# Oryza sativa Os03g0803000 protein (LOC_Os03g58840) [Q84SZ1]

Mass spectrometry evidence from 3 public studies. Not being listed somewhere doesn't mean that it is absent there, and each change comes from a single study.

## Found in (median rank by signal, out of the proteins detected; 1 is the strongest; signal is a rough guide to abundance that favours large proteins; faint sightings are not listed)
- leaf	#890 of 4500 (2 studies, 810 to 980)
- shoot	#1300 of 4300 (1 study)
- shoot (Oryza sativa with Rhizoctonia solani)	#1300 of 4300 (1 study)
- leaf (Oryza sativa with Magnaporthe oryzae)	#1000 of 2300 (1 study)

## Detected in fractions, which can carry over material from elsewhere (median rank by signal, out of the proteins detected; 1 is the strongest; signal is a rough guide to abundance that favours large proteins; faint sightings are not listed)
- shoot, extracellular vesicles (Oryza sativa with Rhizoctonia solani)	#190 of 3300 (1 study)
- shoot, extracellular vesicles	#250 of 3900 (1 study)